atp6v1f – V-type proton ATPase subunit F in Danio rerio

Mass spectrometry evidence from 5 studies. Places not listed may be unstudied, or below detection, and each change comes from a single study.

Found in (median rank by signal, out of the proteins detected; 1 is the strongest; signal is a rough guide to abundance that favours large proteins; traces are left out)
- eye | #910 of 2700 (1 study)
- PAC2 cells | #2000 of 6400 (1 study)
- liver | #2200 of 5200 (1 study)
- atrium | #3200 of 5300 (1 study)
- larval trunk | #3500 of 5700 (1 study)